== Polar plasma metabolites in human current versus never smokers aged 40–80 (positive-ion LC-MS) ==

This comparison uses fasting plasma from a US cohort study of chronic obstructive pulmonary disease (COPD). Current smokers, all with at least 20 pack-years of smoking and many with COPD, are set against never smokers of similar age. Metabolites were measured by untargeted positive-ion reversed-phase LC-MS. Because smoking history and lung disease go together in this cohort, differences may reflect either.

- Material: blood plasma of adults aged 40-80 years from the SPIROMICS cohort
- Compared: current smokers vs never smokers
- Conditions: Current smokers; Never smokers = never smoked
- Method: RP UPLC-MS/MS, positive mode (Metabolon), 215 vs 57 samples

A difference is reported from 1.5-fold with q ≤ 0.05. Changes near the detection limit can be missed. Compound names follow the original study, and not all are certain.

Of 203 compounds tested, 1 was higher and none lower in “Current smokers” than in “Never smokers”.

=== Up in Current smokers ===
- S-Carboxyethylcysteine  3×

S-carboxyethylcysteine is a cysteine adduct linked to reactive carbonyls such as acrolein, which is abundant in tobacco smoke, so its rise in current smokers fits direct smoke exposure.